YIPF4 (Protein YIPF4), Gallus gallus

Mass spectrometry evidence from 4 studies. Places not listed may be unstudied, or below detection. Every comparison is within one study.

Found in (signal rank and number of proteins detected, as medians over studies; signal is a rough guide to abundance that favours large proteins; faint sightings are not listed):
• liver — rank 1600 of 5300 (1 study)
• embryonic fibroblasts — rank 1500 of 2300 (1 study)
• brain — rank 3800 of 6300 (1 study)

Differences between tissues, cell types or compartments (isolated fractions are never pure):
• Gallus gallus embryo cells; migrasomes (collagen) vs cell body: 2.6× lower (n=3)
• Gallus gallus embryo cells; migrasomes (trypsin) vs cell body: 2.6× lower (n=2)